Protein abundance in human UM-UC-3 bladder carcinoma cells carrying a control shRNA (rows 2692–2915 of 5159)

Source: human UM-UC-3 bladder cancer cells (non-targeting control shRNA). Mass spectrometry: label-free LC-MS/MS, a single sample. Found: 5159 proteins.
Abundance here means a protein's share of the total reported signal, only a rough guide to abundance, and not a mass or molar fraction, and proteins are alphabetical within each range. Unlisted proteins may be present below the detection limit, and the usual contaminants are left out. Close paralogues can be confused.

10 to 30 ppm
Gene	Protein
AAMP	Angio-associated migratory cell protein
AFG2B	ATPase family gene 2 protein homolog B
AGFG1	Arf-GAP domain and FG repeat-containing protein 1
AIFM2	Ferroptosis suppressor protein 1
AKAP8L	A-kinase anchor protein 8-like
ALKBH5	RNA demethylase ALKBH5
AMFR	E3 ubiquitin-protein ligase AMFR
ANAPC1	Anaphase-promoting complex subunit 1
APIP	Methylthioribulose-1-phosphate dehydratase
APRT	Adenine phosphoribosyltransferase
ARF6	ADP-ribosylation factor 6
ARPC5L	Actin-related protein 2/3 complex subunit 5-like protein
ASCC2	Activating signal cointegrator 1 complex subunit 2
ATP10B	Phospholipid-transporting ATPase VB
ATP2C1	Calcium-transporting ATPase type 2C member 1
ATP6V1G1	V-type proton ATPase subunit G 1
ATP6V1H	V-type proton ATPase subunit H
ATXN2	Ataxin-2
BAZ1A	Bromodomain adjacent to zinc finger domain protein 1A
BCL10	B-cell lymphoma/leukemia 10
BDP1	Transcription factor TFIIIB component B'' homolog
BOD1L1	Biorientation of chromosomes in cell division protein 1-like 1
BUB1B	Mitotic checkpoint serine/threonine-protein kinase BUB1 beta
BUD23	18S rRNA (guanine-N(7))-methyltransferase
CA13	Carbonic anhydrase 13
CAB39	Calcium-binding protein 39
CBL	E3 ubiquitin-protein ligase CBL
CCNT1	Cyclin-T1
CDC123	Translation initiation factor eIF2 assembly protein
CDC25C	M-phase inducer phosphatase 3
CDC42BPB	Serine/threonine-protein kinase MRCK beta
CEP55	Centrosomal protein of 55 kDa
CHD8	Chromodomain-helicase-DNA-binding protein 8
CISD2	CDGSH iron-sulfur domain-containing protein 2
CLPP	ATP-dependent Clp protease proteolytic subunit, mitochondrial
CNRIP1	CB1 cannabinoid receptor-interacting protein 1
COMMD3	COMM domain-containing protein 3
COQ5	2-methoxy-6-polyprenyl-1,4-benzoquinol methylase, mitochondrial
COX7A2L	Cytochrome c oxidase subunit 7A2-like, mitochondrial
COX7B	Cytochrome c oxidase subunit 7B, mitochondrial
CPVL	Probable serine carboxypeptidase CPVL
CSNK1E	Casein kinase I isoform epsilon
CUTA	Protein CutA
CWF19L2	CWF19-like protein 2
DCAF1	DDB1- and CUL4-associated factor 1
DDX51	ATP-dependent RNA helicase DDX51
DLG1	Disks large homolog 1
DNAJA3	DnaJ homolog subfamily A member 3, mitochondrial
DNAJB4	DnaJ homolog subfamily B member 4
DNPEP	Aspartyl aminopeptidase
DPM3	Dolichol-phosphate mannosyltransferase subunit 3
DUSP12	Dual specificity protein phosphatase 12
DVL2	Segment polarity protein dishevelled homolog DVL-2
EDC3	Enhancer of mRNA-decapping protein 3
EFL1	Elongation factor-like GTPase 1
EI24	Etoposide-induced protein 2.4 homolog
EIF4G3	Eukaryotic translation initiation factor 4 gamma 3
EIPR1	EARP and GARP complex-interacting protein 1
ELMO2	Engulfment and cell motility protein 2
ELOVL5	Very long chain fatty acid elongase 5
ERCC4	DNA repair endonuclease XPF
ETHE1	Persulfide dioxygenase ETHE1, mitochondrial
EXOC1	Exocyst complex component 1
EXOSC5	Exosome complex component RRP46
EZH2	Histone-lysine N-methyltransferase EZH2
FAM111A	Serine protease FAM111A
FANCD2	Fanconi anemia group D2 protein
FCHO2	F-BAR domain only protein 2
FOXK1	Forkhead box protein K1
GATD1	Glutamine amidotransferase-like class 1 domain-containing protein 1
GGCX	Vitamin K-dependent gamma-carboxylase
GOLIM4	Golgi integral membrane protein 4
GPATCH11	G patch domain-containing protein 11
GPR89A	Golgi pH regulator A
GTF3C2	General transcription factor 3C polypeptide 2
GTF3C3	General transcription factor 3C polypeptide 3
GTPBP1	GTP-binding protein 1
HAUS6	HAUS augmin-like complex subunit 6
HSBP1	Heat shock factor-binding protein 1
HYPK	Huntingtin-interacting protein K
IDH3G	Isocitrate dehydrogenase [NAD] subunit gamma, mitochondrial
IFIT5	Interferon-induced protein with tetratricopeptide repeats 5
INTS1	Integrator complex subunit 1
IQGAP3	Ras GTPase-activating-like protein IQGAP3
ISCU	Iron-sulfur cluster assembly enzyme ISCU
ITGA6	Integrin alpha-6
IVD	Isovaleryl-CoA dehydrogenase, mitochondrial
KIDINS220	Kinase D-interacting substrate of 220 kDa
KIF1B	Kinesin-like protein KIF1B
KIF20B	Kinesin-like protein KIF20B
LEMD2	LEM domain-containing protein 2
LEMD3	Inner nuclear membrane protein Man1
LEO1	RNA polymerase-associated protein LEO1
LETMD1	LETM1 domain-containing protein 1
LIMA1	LIM domain and actin-binding protein 1
LIMD1	LIM domain-containing protein 1
LPIN1	Phosphatidate phosphatase LPIN1
LRPAP1	Alpha-2-macroglobulin receptor-associated protein
LRRC8C	Volume-regulated anion channel subunit LRRC8C
LSM14B	Protein LSM14 homolog B
LYPLA2	Acyl-protein thioesterase 2
LYRM7	Complex III assembly factor LYRM7
MACROD1	ADP-ribose glycohydrolase MACROD1
MAEA	E3 ubiquitin-protein transferase MAEA
MAGEA10	Melanoma-associated antigen 10
MCRIP1	Mapk-regulated corepressor-interacting protein 1
MITD1	MIT domain-containing protein 1
MMGT1	ER membrane protein complex subunit 5
MOB1B	MOB kinase activator 1B
MORF4L1	Mortality factor 4-like protein 1
MRFAP1	MORF4 family-associated protein 1
MRM3	rRNA methyltransferase 3, mitochondrial
MRPS9	Small ribosomal subunit protein uS9m
MSTO1	Protein misato homolog 1
MTCH1	Mitochondrial carrier homolog 1
MTERF3	Transcription termination factor 3, mitochondrial
MTM1	Myotubularin
MVK	Mevalonate kinase
MXRA7	Matrix-remodeling-associated protein 7
NAA20	N-alpha-acetyltransferase 20
NACC1	Nucleus accumbens-associated protein 1
NANS	N-acetylneuraminate-9-phosphate synthase
NAXE	NAD(P)H-hydrate epimerase
NDUFA13	NADH dehydrogenase [ubiquinone] 1 alpha subcomplex subunit 13
NDUFB6	NADH dehydrogenase [ubiquinone] 1 beta subcomplex subunit 6
NDUFB9	NADH dehydrogenase [ubiquinone] 1 beta subcomplex subunit 9
NDUFS7	NADH dehydrogenase [ubiquinone] iron-sulfur protein 7, mitochondrial
NEDD4L	E3 ubiquitin-protein ligase NEDD4-like
NIF3L1	NIF3-like protein 1
NOP16	Nucleolar protein 16
NT5DC1	5'-nucleotidase domain-containing protein 1
NUSAP1	Nucleolar and spindle-associated protein 1
ORC2	Origin recognition complex subunit 2
ORC5	Origin recognition complex subunit 5
OSGEPL1	tRNA N6-adenosine threonylcarbamoyltransferase, mitochondrial
OXCT1	Succinyl-CoA:3-ketoacid coenzyme A transferase 1, mitochondrial
PACS1	Phosphofurin acidic cluster sorting protein 1
PALM2AKAP2	PALM2-AKAP2 fusion protein
PAM16	Mitochondrial import inner membrane translocase subunit TIM16
PDCD2L	Programmed cell death protein 2-like
PDCD4	Programmed cell death protein 4
PDHX	Pyruvate dehydrogenase protein X component, mitochondrial
PGP	Glycerol-3-phosphate phosphatase
PHPT1	14 kDa phosphohistidine phosphatase
PM20D2	Xaa-Arg dipeptidase
POMP	Proteasome maturation protein
PPAT	Amidophosphoribosyltransferase
PPHLN1	Periphilin-1
PPP1R10	Serine/threonine-protein phosphatase 1 regulatory subunit 10
PPP2R5C	Serine/threonine-protein phosphatase 2A 56 kDa regulatory subunit gamma isoform
PPT1	Palmitoyl-protein thioesterase 1
PPWD1	Peptidylprolyl isomerase domain and WD repeat-containing protein 1
PRKCI	Protein kinase C iota type
PSME3IP1	PSME3-interacting protein
PSPH	Phosphoserine phosphatase
PTDSS1	Phosphatidylserine synthase 1
PTTG1IP	Pituitary tumor-transforming gene 1 protein-interacting protein
PUDP	Pseudouridine-5'-phosphatase
PYCR2	Pyrroline-5-carboxylate reductase 2
PYM1	Partner of Y14 and mago
RAB21	Ras-related protein Rab-21
RAB34	Ras-related protein Rab-34
RAB5A	Ras-related protein Rab-5A
RALB	Ras-related protein Ral-B
RASA3	Ras GTPase-activating protein 3
RBM6	RNA-binding protein 6
RBM7	RNA-binding protein 7
RBMS1	RNA-binding motif, single-stranded-interacting protein 1
RCC1L	RCC1-like G exchanging factor-like protein
RCOR1	REST corepressor 1
RER1	Protein RER1
RFC1	Replication factor C subunit 1
RIPK1	Receptor-interacting serine/threonine-protein kinase 1
RNGTT	mRNA-capping enzyme
RRAGA	Ras-related GTP-binding protein A
RRP15	RRP15-like protein
RSBN1L	Lysine-specific demethylase RSBN1L
RTF2	Replication termination factor 2
SATB2	DNA-binding protein SATB2
SCARB1	Scavenger receptor class B member 1
SDE2	Splicing regulator SDE2
SEPTIN8	Septin-8
SETD7	Histone-lysine N-methyltransferase SETD7
SHPK	Sedoheptulokinase
SHTN1	Shootin-1
SLC12A9	Solute carrier family 12 member 9
SLX9	Ribosome biogenesis protein SLX9 homolog
SMPD4	Sphingomyelin phosphodiesterase 4
SPAG7	Sperm-associated antigen 7
SPECC1L	Cytospin-A
SPG21	Maspardin
STARD9	StAR-related lipid transfer protein 9
SYNE1	Nesprin-1
TARBP2	RISC-loading complex subunit TARBP2
TASOR	Protein TASOR
TBK1	Serine/threonine-protein kinase TBK1
TEX30	Testis-expressed protein 30
TFCP2	Alpha-globin transcription factor CP2
TIMM13	Mitochondrial import inner membrane translocase subunit Tim13
TIMM8A	Mitochondrial import inner membrane translocase subunit Tim8 A
TP53	Cellular tumor antigen p53
TP53I3	Quinone oxidoreductase PIG3
TPMT	Thiopurine S-methyltransferase
TRIP11	Thyroid receptor-interacting protein 11
TRIP4	Activating signal cointegrator 1
TXNRD2	Thioredoxin reductase 2, mitochondrial
UBQLN1	Ubiquilin-1
UBR1	E3 ubiquitin-protein ligase UBR1
UFSP2	Ufm1-specific protease 2
URB2	Unhealthy ribosome biogenesis protein 2 homolog
URM1	Ubiquitin-related modifier 1
USP19	Ubiquitin carboxyl-terminal hydrolase 19
USP47	Ubiquitin carboxyl-terminal hydrolase 47
USP48	Ubiquitin carboxyl-terminal hydrolase 48
VAC14	Protein VAC14 homolog
VPS36	Vacuolar protein-sorting-associated protein 36
WDR46	WD repeat-containing protein 46
XIAP	E3 ubiquitin-protein ligase XIAP
XRCC1	DNA repair protein XRCC1
XRCC4	DNA repair protein XRCC4
YES1	Tyrosine-protein kinase Yes
YIF1A	Protein YIF1A
YJU2	Splicing factor YJU2
ZNF280C	Zinc finger protein 280C